**mucD, Periplasmic serine endoprotease DegP-like, Pseudomonas aeruginosa**

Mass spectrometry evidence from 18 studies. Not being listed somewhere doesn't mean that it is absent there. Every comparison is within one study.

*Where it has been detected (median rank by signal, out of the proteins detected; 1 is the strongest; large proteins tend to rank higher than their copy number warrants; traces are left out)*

- cultured cells (Pseudomonas aeruginosa with Pseudomonas phage WCHPA-P1): #100 of 3400 (1 study)
- cultured cells: #260 of 2800 (14 studies, middle half 170 to 400)
- intracellular in epithelial cells (Pseudomonas aeruginosa with Homo sapiens): #550 of 4200 (1 study)
- cultured cells (Pseudomonas aeruginosa with Pseudomonas phage phiKZ): #490 of 3000 (2 studies, 280 to 700)
- pellicle biofilm: #1100 of 1800 (1 study)

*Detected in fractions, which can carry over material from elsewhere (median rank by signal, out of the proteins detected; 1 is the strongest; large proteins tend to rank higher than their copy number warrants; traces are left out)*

- cultured cells, soluble fraction: #340 of 2200 (1 study)
- cultured cells, extracellular vesicles: #310 of 1200 (1 study)